# DHDH (Trans-1,2-dihydrobenzene-1,2-diol dehydrogenase) in Sus scrofa [Q9TV69]

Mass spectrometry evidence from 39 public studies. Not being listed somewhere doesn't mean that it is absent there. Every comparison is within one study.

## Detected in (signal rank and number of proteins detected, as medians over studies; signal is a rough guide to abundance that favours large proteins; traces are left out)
- liver	rank 170 of 1500 (1 study)
- liver	rank 280 of 3700 (2 studies, 220 to 340)
- caudate nucleus	rank 410 of 5100 (1 study)
- breast	rank 280 of 2200 (1 study)
- jejunum	rank 440 of 3500 (1 study)
- monocyte-derived macrophages	rank 99 of 170 (1 study)
- adenohypophysis	rank 420 of 2600 (1 study)
- monocyte-derived macrophages (Sus scrofa with Suid alphaherpesvirus 1)	rank 120 of 200 (1 study)
- left atrium	rank 630 of 5200 (1 study)
- kidney	rank 510 of 3300 (1 study)
- cerebral cortex	rank 640 of 4600 (1 study)
- monocyte-derived macrophages (Sus scrofa with African swine fever virus)	rank 160 of 270 (1 study)
- right ventricle	rank 720 of 5000 (1 study)
- left ventricle	rank 720 of 5000 (1 study)
- right atrium	rank 740 of 5200 (1 study)
- fermented sausage (Sus scrofa with Lactococcus lactis)	rank 480 of 1900 (1 study)
- pancreas	rank 910 of 6500 (2 studies, 860 to 960)
- jejunum	rank 410 of 1300 (1 study)
- longissimus dorsi muscle	rank 810 of 5100 (1 study)
- retina	rank 350 of 630 (2 studies, 320 to 380)
- artery	rank 650 of 2100 (1 study)
- endometrium	rank 1000 of 5100 (1 study)
- heart	rank 630 of 1700 (3 studies, 550 to 870)
- triceps brachii muscle	rank 470 of 950 (1 study)
- heart left ventricle	rank 750 of 2400 (2 studies, 700 to 810)
- skeletal muscle	rank 750 of 2100 (3 studies, 280 to 960)
- lung	rank 1100 of 4200 (2 studies, 960 to 1200)
- duodenum	rank 1000 of 3500 (1 study)
- stomach pylorus	rank 970 of 3000 (1 study)
- biceps femoris muscle	rank 540 of 910 (1 study)
- lung	rank 1200 of 4600 (1 study)
- IPEC-J2 cells (Sus scrofa with Salmonella enterica)	rank 900 of 2100 (1 study)
- pancreatic ductal organoids	rank 1800 of 8300 (1 study)
- ileum	rank 1200 of 3300 (1 study)
- jejunum (Sus scrofa domesticus with Porcine epidemic diarrhea virus)	rank 770 of 1300 (1 study)
- IPEC-J2 cells	rank 1000 of 2000 (1 study)
- vocal fold	rank 910 of 1600 (1 study)
- heart	rank 890 of 1400 (1 study)
- lung lower lobe	rank 1400 of 3200 (1 study)
- cecum	rank 1600 of 3500 (1 study)
- lung upper lobe	rank 1500 of 2900 (1 study)
- WSL cells	rank 1800 of 3300 (2 studies, 1600 to 1900)
- distal colon	rank 1900 of 3200 (1 study)
- peripheral blood mononuclear cells	rank 1800 of 2800 (1 study)
- airway leukocytes	rank 1700 of 2400 (1 study)
- proximal colon	rank 2100 of 3500 (1 study)
- muscle satellite cells	rank 1800 of 2700 (1 study)
- granulosa cells	rank 2400 of 4300 (1 study)
- anterior pituitary cells	rank 4300 of 6400 (1 study)

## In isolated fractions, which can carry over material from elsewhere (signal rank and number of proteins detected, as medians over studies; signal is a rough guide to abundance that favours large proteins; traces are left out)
- liver, cytosol	rank 140 of 1300 (1 study)
- seminal plasma, extracellular vesicles	rank 400 of 1800 (1 study)
- kidney, cytosol	rank 380 of 1600 (1 study)

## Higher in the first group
- longissimus dorsi muscle of large-body Lijiang pigs; 6 months vs 0 months old, large-body Lijiang pigs: 3.2x (n=3)
- longissimus dorsi muscle of small-body Lijiang pigs; 6 months vs 0 months old, small-body Lijiang pigs: 2x (n=3)

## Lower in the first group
- jejunum of 7-day-old piglets; PEDV infection vs uninfected control: 2.1x (n=7)
- longissimus dorsi muscle of small-body Lijiang pigs vs longissimus dorsi muscle of large-body Lijiang pigs; small-body vs large-body Lijiang pigs at 6 months: 2.5x (n=3)
- skeletal muscle of domestic pigs; DMD exon 52 deletion vs wild type, younger than 1 week: 2.1x (n=4)
- skeletal muscle (tibialis cranialis) of 3.5-month-old pigs; Duchenne muscular dystrophy model (DMD exon 52 deletion) vs wild type: 1.6x (n=3)